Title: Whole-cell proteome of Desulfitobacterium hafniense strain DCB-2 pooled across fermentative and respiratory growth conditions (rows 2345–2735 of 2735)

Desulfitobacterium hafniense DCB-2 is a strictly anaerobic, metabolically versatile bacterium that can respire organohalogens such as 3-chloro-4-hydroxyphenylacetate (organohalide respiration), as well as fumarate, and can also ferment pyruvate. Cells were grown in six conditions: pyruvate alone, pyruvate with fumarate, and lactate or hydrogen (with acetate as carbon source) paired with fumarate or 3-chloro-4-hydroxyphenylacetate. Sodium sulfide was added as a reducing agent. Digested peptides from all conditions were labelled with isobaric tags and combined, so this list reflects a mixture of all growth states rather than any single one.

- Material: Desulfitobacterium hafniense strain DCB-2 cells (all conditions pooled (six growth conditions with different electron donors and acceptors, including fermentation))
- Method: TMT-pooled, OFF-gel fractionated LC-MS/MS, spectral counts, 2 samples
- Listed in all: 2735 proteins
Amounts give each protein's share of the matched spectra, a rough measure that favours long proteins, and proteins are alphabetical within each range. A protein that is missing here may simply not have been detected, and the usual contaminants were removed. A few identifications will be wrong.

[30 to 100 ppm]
acpS (Holo-[acyl-carrier-protein] synthase) [B8G278]; buk (Probable butyrate kinase) [B8FQA1]; Dhaf_0028 (N-acetyltransferase domain-containing protein) [B8FXZ2]; Dhaf_0080 (Heparan-alpha-glucosaminide N-acetyltransferase catalytic domain-containing protein) [B8FY44]; Dhaf_0109 (Radical SAM domain protein) [B8FZ95]; Dhaf_0110 (Extracellular ligand-binding receptor) [B8FZ96]; Dhaf_0115 (Nitroreductase) [B8FZA1]; Dhaf_0118 (PRC-barrel domain protein) [B8FZA4]; Dhaf_0126 (Cytoplasmic chaperone TorD family protein) [B8FZB2]; Dhaf_0209 (Nitrous-oxide reductase) [B8FZJ4].
Dhaf_0225 (Transcriptional regulator, LysR family) [B8G0M4]; Dhaf_0226 (Transcriptional regulator, MerR family) [B8G0M5]; Dhaf_0239 (UPF0246 protein Dhaf_0239) [B8G0N8]; Dhaf_0275 (ABC transporter related) [B8G0S4]; Dhaf_0278 (DUF2164 domain-containing protein) [B8G0S7]; Dhaf_0320 (Glycine cleavage T protein (Aminomethyl transferase)) [B8G0W8]; Dhaf_0374 (Acylglycerol lipase) [B8G1R8]; Dhaf_0383 (Major facilitator superfamily MFS_1) [B8G1S7]; Dhaf_0459 (Metal dependent phosphohydrolase) [B8G203]; Dhaf_0466 (Major facilitator superfamily MFS_1) [B8G210].
Dhaf_0484 (Transcriptional regulator, CdaR) [B8FU02]; Dhaf_0506 (Transcriptional regulator, XRE family) [B8FU24]; Dhaf_0577 (Addiction module antitoxin, RelB/DinJ family) [B8FUZ7]; Dhaf_0581 (Molybdopterin oxidoreductase) [B8FV01]; Dhaf_0582 (Cna B domain protein) [B8FV02]; Dhaf_0585 (Sigma54 specific transcriptional regulator, Fis family) [B8FV05]; Dhaf_0597 (Uncharacterized protein) [B8FV17]; Dhaf_0610 (Carboxylic ester hydrolase) [B8FV30]; Dhaf_0624 (Methyl-accepting chemotaxis sensory transducer) [B8FV44]; Dhaf_0636 (Transcriptional regulator, XRE family) [B8FV55].
Dhaf_0651 (IrrE N-terminal-like domain-containing protein) [B8FVT0]; Dhaf_0676 (DUF3137 domain-containing protein) [B8FVV5]; Dhaf_0689 (Reductive dehalogenase) [B8FVW7]; Dhaf_0702 (Cyclic nucleotide-binding protein) [B8FVY0]; Dhaf_0709 (Transcriptional regulator, Crp/Fnr family) [B8FVY7]; Dhaf_0745 (succinate dehydrogenase) [B8FW23]; Dhaf_0758 (Peptidase M20 domain-containing protein 2) [B8FW36]; Dhaf_0763 (Transcription activator effector binding) [B8FW41]; Dhaf_0765 (Putative zinc-finger domain-containing protein) [B8FW43]; Dhaf_0783 (Metallo-beta-lactamase domain-containing protein) [B8FWW1].
Dhaf_0825 (Uncharacterized protein) [B8FX02]; Dhaf_0853 (Sulfur relay protein, TusE/DsrC/DsvC family) [B8FX30]; Dhaf_0855 (Metal-sensitive transcriptional repressor) [B8FX32]; Dhaf_0856 (Uncharacterized protein) [B8FX33]; Dhaf_0858 (Transcriptional regulator, LysR family) [B8FX35]; Dhaf_0876 (Thiamine-binding protein domain-containing protein) [B8FX53]; Dhaf_0880 (Transcriptional regulator, Crp/Fnr family) [B8FX57]; Dhaf_0888 (Glycosyl transferase family 2) [B8FX65]; Dhaf_0892 (UDP-glucose/GDP-mannose dehydrogenase) [B8FY68]; Dhaf_0901 (Citrate (Pro-3S)-lyase) [B8FY77].
Dhaf_0915 (Accessory gene regulator B) [B8FY91]; Dhaf_0950 (Prokaryotic membrane lipoprotein lipid attachment site profile) [B8FYC5]; Dhaf_0958 (ATP synthase F1 subunit delta) [B8FYD2]; Dhaf_0961 (Transcriptional regulator, PadR-like family) [B8FYD5]; Dhaf_0967 (Uncharacterized protein) [B8FYE1]; Dhaf_0980 (SHOCT domain-containing protein) [B8FYF3]; Dhaf_1023 (NADH:flavin oxidoreductase/NADH oxidase) [B8FZK9]; Dhaf_1041 (Uncharacterized protein) [B8FZM7]; Dhaf_1101 (2-hydroxyglutaryl-CoA dehydratase D-component) [B8FZT7]; Dhaf_1102 (FMN-binding domain protein) [B8FZT8].
Dhaf_1119 (Transcriptional regulator, PadR-like family) [B8FZV5]; Dhaf_1150 (SNARE associated Golgi protein) [B8G0Z4]; Dhaf_1151 (Uncharacterized protein) [B8G0Z5]; Dhaf_1178 (allantoinase) [B8G121]; Dhaf_1179 (Amidase, hydantoinase/carbamoylase family) [B8G122]; Dhaf_1195 (4Fe-4S ferredoxin iron-sulfur binding domain protein) [B8G138]; Dhaf_1200 (Transcriptional regulator, ArsR family) [B8G143]; Dhaf_1216 (Transcriptional regulator, ArsR family) [B8G158]; Dhaf_1262 (Aspartate racemase) [B8G1A4]; Dhaf_1282 (Anaerobic dimethyl sulfoxide reductase subunit C) [B8G220].
Dhaf_1294 (Glycosyl transferase family 8) [B8G232]; Dhaf_1317 (DUF2935 domain-containing protein) [B8G255]; Dhaf_1321 (Putative cell wall binding repeat 2-containing protein) [B8G259]; Dhaf_1376 (Uncharacterized protein) [B8G2B4]; Dhaf_1382 (Integral membrane protein) [B8G2C0]; Dhaf_1414 (Phage protein) [B8FNU5]; Dhaf_1419 (Phage protein) [B8FNV0]; Dhaf_1427 (Uncharacterized protein) [B8FNV7]; Dhaf_1428 (Uncharacterized protein) [B8FNV8]; Dhaf_1436 (Uncharacterized protein) [B8FNW5].
Dhaf_1440 (Uncharacterized protein) [B8FNW9]; Dhaf_1466 (Phage tail tape measure protein, TP901 family) [B8FNZ4]; Dhaf_1506 (Transcriptional regulator, ArsR family) [B8FP33]; Dhaf_1544 (Periplasmic binding protein) [B8FP69]; Dhaf_1551 (ABC transporter related) [B8FP76]; Dhaf_1604 (Uroporphyrinogen decarboxylase (URO-D) domain-containing protein) [B8FPC8]; Dhaf_1608 (Cupin 2 conserved barrel domain protein) [B8FPD2]; Dhaf_1621 (Transcriptional regulator, XRE family) [B8FPE3]; Dhaf_1623 (Transcriptional regulator, TetR family) [B8FPE5]; Dhaf_1624 (Fumarate reductase/succinate dehydrogenase flavoprotein domain protein) [B8FPE6].
Dhaf_1628 (Molybdopterin oxidoreductase) [B8FPE9]; Dhaf_1652 (Multidrug export protein MepA) [B8FPH3]; Dhaf_1703 (SbsA Ig-like domain-containing protein) [B8FPT5]; Dhaf_1713 (Urocanate reductase) [B8FPU5]; Dhaf_1724 (Transcriptional regulator, Crp/Fnr family) [B8FPV6]; Dhaf_1746 (YCII-related) [B8FPX8]; Dhaf_1773 (VanW family protein) [B8FQ05]; Dhaf_1778 (Transcriptional regulator, LysR family) [B8FQ10]; Dhaf_1787 (Nitrogen regulatory protein P-II) [B8FQE3]; Dhaf_1788 (Nitrogen regulatory protein P-II) [B8FQE4].
Dhaf_1796 (Isocitrate/isopropylmalate dehydrogenase) [B8FQF2]; Dhaf_1798 (Dihydroorotase, multifunctional complex type) [B8FQF4]; Dhaf_1804 (DUF86 domain-containing protein) [B8FQF9]; Dhaf_1823 (Thioredoxin) [B8FQH6]; Dhaf_1827 (Cobalamin B12-binding domain protein) [B8FQI0]; Dhaf_1836 (Uroporphyrinogen decarboxylase (URO-D) domain-containing protein) [B8FQI8]; Dhaf_1858 (Peptidase M24) [B8FQK9]; Dhaf_1892 (DUF2064 domain-containing protein) [B8FQP3]; Dhaf_1899 (Major facilitator superfamily MFS_1) [B8FQQ0]; Dhaf_1934 (Peptidase M56 BlaR1) [B8FR59].
Dhaf_1939 (Transcriptional regulator, TetR family) [B8FR64]; Dhaf_1980 (D-isomer specific 2-hydroxyacid dehydrogenase NAD-binding) [B8FRA5]; Dhaf_2000 (Transcriptional regulator, TetR family) [B8FRC2]; Dhaf_2001 (ABC transporter related) [B8FRC3]; Dhaf_2022 (Transcriptional regulator, XRE family) [B8FRE4]; Dhaf_2028 (Transcriptional regulator, MerR family) [B8FRF0]; Dhaf_2051 (Altronate dehydratase) [B8FRV0]; Dhaf_2052 (Creatininase) [B8FRV1]; Dhaf_2065 (Succinate--CoA ligase (ADP-forming)) [B8FRW4]; Dhaf_2073 (HpcH/HpaI aldolase) [B8FRX2].
Dhaf_2092 (GCN5-related N-acetyltransferase) [B8FRZ0]; Dhaf_2093 (Uncharacterized protein) [B8FRZ1]; Dhaf_2103 (Methylated-DNA--protein-cysteine methyltransferase) [B8FS01]; Dhaf_2114 (DUF4179 domain-containing protein) [B8FS12]; Dhaf_2142 (Uncharacterized protein) [B8FS38]; Dhaf_2173 (Uncharacterized protein) [B8FSJ6]; Dhaf_2178 (Uncharacterized protein) [B8FSK1]; Dhaf_2179 (Transcriptional regulator, TetR family) [B8FSK2]; Dhaf_2194 (histidine kinase) [B8FSL7]; Dhaf_2195 (Prokaryotic membrane lipoprotein lipid attachment site profile) [B8FSL8].
Dhaf_2199 (Peptidase T-like protein) [B8FSM2]; Dhaf_2202 (Transcriptional regulator, LysR family) [B8FSM5]; Dhaf_2203 (Fumarate reductase/succinate dehydrogenase flavoprotein domain protein) [B8FSM6]; Dhaf_2248 (ABC transporter related) [B8FSR8]; Dhaf_2251 (Transcriptional regulator, AraC family) [B8FSS1]; Dhaf_2267 (DUF2179 domain-containing protein) [B8FST7]; Dhaf_2274 (PAS domain-containing protein) [B8FSU4]; Dhaf_2297 (Polar amino acid ABC transporter, inner membrane subunit) [B8FT94]; Dhaf_2321 (DUF1905 domain-containing protein) [B8FTB8]; Dhaf_2328 (DUF1848 domain-containing protein) [B8FTC5].
Dhaf_2330 (Antitoxin) [B8FTC7]; Dhaf_2331 (Transcriptional regulator, CdaR) [B8FTC8]; Dhaf_2363 (Prolyl aminopeptidase) [B8FTF8]; Dhaf_2384 (Transposase) [B8FTH9]; Dhaf_2401 (DinB-like domain-containing protein) [B8FTJ5]; Dhaf_2448 (GCN5-related N-acetyltransferase) [B8FU62]; Dhaf_2456 (Transcriptional regulator, TetR family) [B8FU70]; Dhaf_2467 (RNA polymerase, sigma-24 subunit, ECF subfamily) [B8FU81]; Dhaf_2532 (Phenazine biosynthesis protein PhzF family) [B8FUE5]; Dhaf_2564 (Dimethylsulfoxide reductase, chain B) [B8FV82].
Dhaf_2569 (Uroporphyrinogen decarboxylase (URO-D)) [B8FV87]; Dhaf_2603 (Cobalt ABC transporter, inner membrane subunit CbiQ) [B8FVC1]; Dhaf_2642 (Transcriptional regulator, MarR family) [B8FW56]; Dhaf_2711 (Uncharacterized protein) [B8FWC5]; Dhaf_2715 (Uncharacterized protein) [B8FWC9]; Dhaf_2752 (Peptidase M23) [B8FWG5]; Dhaf_2772 (Rhomboid family protein) [B8FX77]; Dhaf_2865 (Acyl-CoA dehydrogenase domain protein) [B8FXG9]; Dhaf_2877 (Transcriptional repressor, CopY family) [B8FXI1]; Dhaf_2879 (Uncharacterized protein) [B8FXI3].
Dhaf_2935 (Polyketide cyclase / dehydrase and lipid transport) [B8FYN5]; Dhaf_2942 (Thioesterase superfamily protein) [B8FYP2]; Dhaf_2958 (N-acyl-D-amino-acid deacylase) [B8FYQ8]; Dhaf_2983 (Sigma54 specific transcriptional regulator, Fis family) [B8FYT3]; Dhaf_2988 (Prokaryotic membrane lipoprotein lipid attachment site profile) [B8FYT8]; Dhaf_3009 (Uncharacterized protein) [B8FYV9]; Dhaf_3014 (DUF2179 domain-containing protein) [B8FYW4]; Dhaf_3045 (Metal dependent phosphohydrolase) [B8G007]; Dhaf_3095 (Transcriptional regulator, TetR family) [B8G057]; Dhaf_3114 (Transcriptional regulator, ArsR family) [B8G076].
Dhaf_3144 (DUF7479 domain-containing protein) [B8G1B4]; Dhaf_3184 (Polyprenyl synthetase) [B8G1F2]; Dhaf_3190 (Prokaryotic membrane lipoprotein lipid attachment site profile) [B8G1F8]; Dhaf_3206 (Prokaryotic membrane lipoprotein lipid attachment site profile) [B8G1H3]; Dhaf_3212 (Uncharacterized protein) [B8G1H9]; Dhaf_3218 (VUT family protein) [B8G1I5]; Dhaf_3293 (Transcriptional regulator, TetR family) [B8G2G1]; Dhaf_3331 (Prokaryotic membrane lipoprotein lipid attachment site profile) [B8G2J9]; Dhaf_3343 (Tetraprenyl-beta-curcumene synthase) [B8G2L1]; Dhaf_3372 (Uncharacterized protein) [B8G2P0].
Dhaf_3377 (UPF0735 ACT domain-containing protein Dhaf_3377) [B8G2P5]; Dhaf_3401 (DZANK-type domain-containing protein) [B8FPI7]; Dhaf_3443 (serine-type D-Ala-D-Ala carboxypeptidase) [B8FPM9]; Dhaf_3446 (Plasmid stabilization system) [B8FPN2]; Dhaf_3456 (Acyl-CoA dehydrogenase domain protein) [B8FQ13]; Dhaf_3469 (Oxidoreductase anaerobic dimethyl sulfoxide reductase subunit C) [B8FQ26]; Dhaf_3472 (40-residue YVTN family beta-propeller repeat protein) [B8FQ29]; Dhaf_3480 (Transcriptional regulator, AraC family) [B8FQ37]; Dhaf_3541 (AzlC family protein) [B8FQ98]; Dhaf_3552 (Prepilin-type N-terminal cleavage/methylation domain-containing protein) [B8FQA9].
Dhaf_3574 (Addiction module toxin, RelE/StbE family) [B8FQD0]; Dhaf_3590 (AbrB family transcriptional regulator) [B8FQS0]; Dhaf_3640 (Uncharacterized protein) [B8FQX0]; Dhaf_3669 (Polysaccharide deacetylase) [B8FQZ9]; Dhaf_3688 (histidine kinase) [B8FR17]; Dhaf_3696 (Uncharacterized protein) [B8FR25]; Dhaf_3697 (Plasmid stabilization system) [B8FR26]; Dhaf_3735 (Sodium/sulphate symporter) [B8FRJ1]; Dhaf_3764 (Class II aldolase/adducin family protein) [B8FRM0]; Dhaf_3770 (Transcriptional regulator, CdaR) [B8FRM6].
Dhaf_3781 (C_GCAxxG_C_C family protein) [B8FRN7]; Dhaf_3793 (Cobyrinic acid ac-diamide synthase) [B8FRP9]; Dhaf_3794 (ABC transporter related) [B8FRQ0]; Dhaf_3811 (RNA polymerase, sigma-24 subunit, ECF subfamily) [B8FRR7]; Dhaf_3860 (4,4'-diaponeurosporenoate glycosyltransferase) [B8FS88]; Dhaf_3863 (Cysteine-rich domain-containing protein) [B8FS91]; Dhaf_3868 (histidine kinase) [B8FS96]; Dhaf_3869 (Stage 0 sporulation protein A homolog) [B8FS97]; Dhaf_3880 (Transcriptional regulator, GntR family) [B8FSA8]; Dhaf_3913 (Putative restriction endonuclease domain-containing protein) [B8FSE0].
Dhaf_3936 (Uncharacterized protein) [B8FSG2]; Dhaf_3983 (Transcriptional regulator, AraC family) [B8FSY0]; Dhaf_3986 (GCN5-related N-acetyltransferase) [B8FSY3]; Dhaf_4021 (Winged helix DNA-binding domain-containing protein) [B8FT15]; Dhaf_4051 (Purine nucleoside phosphorylase) [B8FT45]; Dhaf_4122 (Flagellar basal body rod protein FlgB) [B8FTN9]; Dhaf_4152 (Flagellar basal-body rod protein FlgC) [B8FTR8]; Dhaf_4193 (YviE) [B8FTV8]; Dhaf_4210 (DUF1694 domain-containing protein) [B8FTX5]; Dhaf_4245 (DUF2357 domain-containing protein) [B8FUI2].
Dhaf_4247 (Uncharacterized protein) [B8FUI4]; Dhaf_4283 (NADH ubiquinone oxidoreductase 20 kDa subunit) [B8FUL8]; Dhaf_4288 (NADH dehydrogenase (Quinone)) [B8FUM3]; Dhaf_4311 (histidine kinase) [B8FUP6]; Dhaf_4330 (bis(5'-nucleosyl)-tetraphosphatase (symmetrical)) [B8FUR5]; Dhaf_4353 (dTTP/UTP pyrophosphatase) [B8FVF6]; Dhaf_4387 (GP21 protein) [B8FVJ0]; Dhaf_4512 (Uncharacterized protein) [B8FWL5]; Dhaf_4526 (Beta-lactamase domain protein) [B8FWM9]; Dhaf_4570 (Molybdopterin oxidoreductase) [B8FWS3].
Dhaf_4594 (Mycothiol-dependent maleylpyruvate isomerase metal-binding domain-containing protein) [B8FWU7]; Dhaf_4596 (Methyl-accepting chemotaxis sensory transducer) [B8FXJ6]; Dhaf_4612 (Dihydropteroate synthase DHPS) [B8FXL2]; Dhaf_4617 (Type I phosphodiesterase/nucleotide pyrophosphatase) [B8FXL7]; Dhaf_4628 (Transcriptional regulator, TetR family) [B8FXM8]; Dhaf_4647 (Methylated-DNA--protein-cysteine methyltransferase) [B8FXP5]; Dhaf_4693 (histidine kinase) [B8FXT8]; Dhaf_4737 (ATPase) [B8FYY0]; Dhaf_4762 (N-acetylglucosaminyldiphosphoundecaprenol N-acetyl-beta-D-mannosaminyltransferase) [B8FZ05]; Dhaf_4785 (Molydopterin dinucleotide-binding region) [B8FZ28].
Dhaf_4810 (DUF2577 domain-containing protein) [B8FZ53]; Dhaf_4813 (Phage portal protein) [B8FZ56]; Dhaf_4840 (Uncharacterized protein) [B8FZ83]; Dhaf_4932 (DUF2232 domain-containing protein) [B8G0J0]; menH (Putative 2-succinyl-6-hydroxy-2,4-cyclohexadiene-1-carboxylate synthase) [B8FTY9]; mscL (Large-conductance mechanosensitive channel) [B8FTI4]; recO (DNA repair protein RecO) [B8FUK8]; recR (Recombination protein RecR) [B8FY16]; rodA (Peptidoglycan glycosyltransferase RodA) [B8FUS9]; rpmB (Large ribosomal subunit protein bL28) [B8FS67].
scpB (Segregation and condensation protein B) [B8FPL0]; tnaA (Tryptophanase) [B8FU74].

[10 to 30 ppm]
cutC (Choline trimethylamine-lyase) [B8G0G3]; Dhaf_0026 (Transport system permease protein) [B8FXZ0]; Dhaf_0070 (3D domain protein) [B8FY34]; Dhaf_0096 (LUD domain-containing protein) [B8FY60]; Dhaf_0177 (Glycosyl transferase family 2) [B8FZG2]; Dhaf_0189 (Sulfoacetaldehyde acetyltransferase) [B8FZH4]; Dhaf_0274 (Transcriptional regulator, GntR family) [B8G0S3]; Dhaf_0289 (Dimethylsulfoxide reductase, chain B) [B8G0T8]; Dhaf_0347 (DNA polymerase beta domain protein region) [B8G1P1]; Dhaf_0381 (Major facilitator superfamily MFS_1) [B8G1S5]; Dhaf_0462 (Fumarate reductase/succinate dehydrogenase flavoprotein domain protein) [B8G206]; Dhaf_0489 (Cell wall/surface repeat protein) [B8FU07]; Dhaf_0495 (Stage 0 sporulation protein A homolog) [B8FU13]; Dhaf_0528 (Major facilitator superfamily MFS_1) [B8FUU9]; Dhaf_0542 (Glycosyltransferase 2-like domain-containing protein) [B8FUW3]; Dhaf_0548 (4Fe-4S ferredoxin iron-sulfur binding domain protein) [B8FUW9].
Dhaf_0605 (Transcriptional regulator, TetR family) [B8FV25]; Dhaf_0682 (Urocanate reductase) [B8FVW0]; Dhaf_0704 (Major facilitator superfamily MFS_1) [B8FVY2]; Dhaf_0731 (Peptidase M56 BlaR1) [B8FW09]; Dhaf_0816 (Uncharacterized protein) [B8FWZ3]; Dhaf_0871 (2-oxoacid dehydrogenase acyltransferase catalytic domain-containing protein) [B8FX48]; Dhaf_0872 (TOBE domain protein) [B8FX49]; Dhaf_0879 (ABC transporter related) [B8FX56]; Dhaf_0897 (C4-dicarboxylate transporter/malic acid transport protein) [B8FY73]; Dhaf_0931 (GCN5-related N-acetyltransferase) [B8FYA7]; Dhaf_0983 (Uncharacterized protein) [B8FYF6]; Dhaf_0986 (Peptidase C39-like domain-containing protein) [B8FYF9]; Dhaf_0995 (Stage 0 sporulation protein A homolog) [B8FYG8]; Dhaf_0999 (ABC transporter related) [B8FYH2]; Dhaf_1100 (2-hydroxyglutaryl-CoA dehydratase D-component) [B8FZT6]; Dhaf_1114 (Major facilitator superfamily MFS_1) [B8FZV0].
Dhaf_1142 (Transcriptional regulator, XRE family) [B8G0Y6]; Dhaf_1167 (Transcriptional regulator, Crp/Fnr family) [B8G111]; Dhaf_1243 (TRAP dicarboxylate transporter, DctM subunit) [B8G185]; Dhaf_1370 (ABC transporter related) [B8G2A8]; Dhaf_1384 (SHOCT domain-containing protein) [B8G2C2]; Dhaf_1441 (Addiction module toxin RelE) [B8FNX0]; Dhaf_1454 (Phage terminase, small subunit, P27 family) [B8FNY2]; Dhaf_1481 (Manganese containing catalase) [B8FP08]; Dhaf_1533 (RNA-directed DNA polymerase) [B8FP60]; Dhaf_1575 (Transcriptional regulator, LysR family) [B8FPA0]; Dhaf_1581 (Manganese transport regulator) [B8FPA6]; Dhaf_1593 (3-demethylubiquinone-9 3-methyltransferase) [B8FPB7]; Dhaf_1602 (Anti-sigma-W factor RsiW) [B8FPC6]; Dhaf_1665 (Stage 0 sporulation protein A homolog) [B8FPP7]; Dhaf_1692 (Transcriptional regulator, TetR family) [B8FPS4]; Dhaf_1725 (Na+/H+ antiporter NhaC) [B8FPV7].
Dhaf_1790 (ATPase associated with various cellular activities AAA_5) [B8FQE6]; Dhaf_1886 (Molybdopterin oxidoreductase) [B8FQN7]; Dhaf_1895 (Cobalamin B12-binding domain protein) [B8FQP6]; Dhaf_1920 (NMT1/THI5 like domain protein) [B8FR45]; Dhaf_2002 (ABC-2 type transporter) [B8FRC4]; Dhaf_2041 (von Willebrand factor type A) [B8FRU0]; Dhaf_2089 (DUF4177 domain-containing protein) [B8FRY8]; Dhaf_2095 (Prokaryotic membrane lipoprotein lipid attachment site profile) [B8FRZ3]; Dhaf_2102 (Transcriptional regulator, AraC family) [B8FS00]; Dhaf_2104 (PTS system, lactose/cellobiose family IIC subunit) [B8FS02]; Dhaf_2130 (Transcriptional regulator, ArsR family) [B8FS28]; Dhaf_2146 (Stage 0 sporulation protein A homolog) [B8FS42]; Dhaf_2158 (histidine kinase) [B8FS54]; Dhaf_2168 (ABC transporter related) [B8FSJ1]; Dhaf_2191 (Transcriptional regulator, PadR-like family) [B8FSL4]; Dhaf_2200 (Uncharacterized protein) [B8FSM3].
Dhaf_2225 (Periplasmic binding protein) [B8FSP7]; Dhaf_2275 (Transcriptional regulator, GntR family) [B8FSU5]; Dhaf_2292 (Uncharacterized protein) [B8FT89]; Dhaf_2308 (Substrate-binding region of ABC-type glycine betaine transport system) [B8FTA5]; Dhaf_2317 (RarD protein, DMT superfamily transporter) [B8FTB4]; Dhaf_2324 (Cell wall hydrolase/autolysin) [B8FTC1]; Dhaf_2334 (4Fe-4S ferredoxin iron-sulfur binding domain protein) [B8FTD1]; Dhaf_2357 (RelA/SpoT domain protein) [B8FTF3]; Dhaf_2430 (LemA family protein) [B8FU44]; Dhaf_2432 (DUF4428 domain-containing protein) [B8FU46]; Dhaf_2491 (DUF2812 domain-containing protein) [B8FUA5]; Dhaf_2497 (ABC transporter EcsB) [B8FUB1]; Dhaf_2511 (Molybdopterin oxidoreductase) [B8FUC5]; Dhaf_2574 (Cobalamin synthesis protein P47K) [B8FV92]; Dhaf_2577 (DUF218 domain-containing protein) [B8FV95]; Dhaf_2591 (Putative transcriptional regulator) [B8FVA9].
Dhaf_2629 (Peptidase M24) [B8FVE6]; Dhaf_2635 (Triosephosphate isomerase) [B8FW49]; Dhaf_2651 (Multidrug export protein MepA) [B8FW65]; Dhaf_2685 (Major facilitator superfamily MFS_1) [B8FW99]; Dhaf_2757 (ATPase) [B8FWH0]; Dhaf_2803 (Binding-protein-dependent transport systems inner membrane component) [B8FXA8]; Dhaf_2842 (Coat F domain protein) [B8FXE7]; Dhaf_2919 (Transposase IS116/IS110/IS902 family protein) [B8FYL9]; Dhaf_2921 (Membrane spanning protein) [B8FYM1]; Dhaf_2953 (DUF1540 domain-containing protein) [B8FYQ3]; Dhaf_2961 (Peptidase dimerisation domain protein) [B8FYR1]; Dhaf_2963 (Diaminopropionate ammonia-lyase) [B8FYR3]; Dhaf_3034 (FlhB domain-containing protein) [B8FZZ6]; Dhaf_3109 (Ndr family protein) [B8G071]; Dhaf_3189 (Antitoxin) [B8G1F7]; Dhaf_3204 (Uncharacterized protein) [B8G1H1].
Dhaf_3279 (Uncharacterized protein) [B8G2E7]; Dhaf_3324 (DUF3102 domain-containing protein) [B8G2J2]; Dhaf_3332 (Uncharacterized protein) [B8G2K0]; Dhaf_3347 (Uncharacterized protein) [B8G2L5]; Dhaf_3373 (Uncharacterized protein) [B8G2P1]; Dhaf_3374 (Uncharacterized protein) [B8G2P2]; Dhaf_3408 (L-lactate permease) [B8FPJ4]; Dhaf_3421 (Stage 0 sporulation protein A homolog) [B8FPK7]; Dhaf_3422 (Sporulation protein YtfJ) [B8FPK8]; Dhaf_3444 (CoA-binding protein-like protein) [B8FPN0]; Dhaf_3550 (Ig domain protein group 2 domain protein) [B8FQA7]; Dhaf_3553 (Prepilin-type N-terminal cleavage/methylation domain-containing protein) [B8FQB0]; Dhaf_3592 (histidine kinase) [B8FQS2]; Dhaf_3642 (ABC transporter related) [B8FQX2]; Dhaf_3695 (Radical SAM domain protein) [B8FR24]; Dhaf_3778 (Phosphatidylglycerophosphate synthase) [B8FRN4].
Dhaf_3858 (DNA polymerase beta domain protein region) [B8FS86]; Dhaf_3875 (Antitoxin) [B8FSA3]; Dhaf_3961 (Transcriptional regulator, MerR family) [B8FSI6]; Dhaf_3985 (Uncharacterized protein) [B8FSY2]; Dhaf_3989 (bis(5'-nucleosyl)-tetraphosphatase (symmetrical)) [B8FSY6]; Dhaf_3990 (Uncharacterized protein) [B8FSY7]; Dhaf_4119 (Lytic transglycosylase catalytic) [B8FTN6]; Dhaf_4145 (Flagellar FlbD family protein) [B8FTR1]; Dhaf_4285 (NADH dehydrogenase (Quinone)) [B8FUM0]; Dhaf_4302 (Sortase family protein) [B8FUN7]; Dhaf_4324 (Choline/carnitine/betaine transporter) [B8FUQ9]; Dhaf_4500 (Undecaprenyl-phosphate galactose phosphotransferase) [B8FWK3]; Dhaf_4537 (Enoyl-CoA hydratase/isomerase) [B8FWP0]; Dhaf_4591 (Stage 0 sporulation protein A homolog) [B8FWU4]; Dhaf_4597 (L-carnitine dehydratase/bile acid-inducible protein F) [B8FXJ7]; Dhaf_4783 (4Fe-4S ferredoxin iron-sulfur binding domain protein) [B8FZ26].
Dhaf_4807 (Phage tape measure protein) [B8FZ50]; Dhaf_4848 (Propeptide PepSY amd peptidase M4) [B8G0A7]; Dhaf_4853 (Preprotein translocase subunit SecA) [B8G0B2]; Dhaf_4889 (Thioredoxin domain protein) [B8G0E7]; dut (Deoxyuridine 5'-triphosphate nucleotidohydrolase) [B8FQZ6]; fliE (Flagellar hook-basal body complex protein FliE) [B8FTR7]; hisB (Imidazoleglycerol-phosphate dehydratase) [B8FP21]; murJ (Probable lipid II flippase MurJ) [B8FUP7]; ruvA (Holliday junction branch migration complex subunit RuvA) [B8FQV6]; thiE (Thiamine-phosphate synthase) [B8FUD4]; tpl (Tyrosine phenol-lyase) [B8FPV5].